# Oryza sativa LOC_Os03g63410 Elongation factor Tu

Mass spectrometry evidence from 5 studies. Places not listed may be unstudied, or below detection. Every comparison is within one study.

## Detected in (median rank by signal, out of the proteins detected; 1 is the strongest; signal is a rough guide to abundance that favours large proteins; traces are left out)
  anther — #140 of 1700 (1 study)
  leaf — #390 of 6200 (3 studies, 270 to 1500)
  leaf (Oryza sativa with Magnaporthe oryzae) — #250 of 2300 (1 study)
  shoot (Oryza sativa with Rhizoctonia solani) — #500 of 4300 (1 study)
  shoot — #600 of 4300 (1 study)

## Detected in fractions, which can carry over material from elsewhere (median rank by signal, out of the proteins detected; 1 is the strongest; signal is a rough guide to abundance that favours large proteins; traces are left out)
  shoot, extracellular vesicles (Oryza sativa with Rhizoctonia solani) — #850 of 3300 (1 study)
  shoot, extracellular vesicles — #1100 of 3900 (1 study)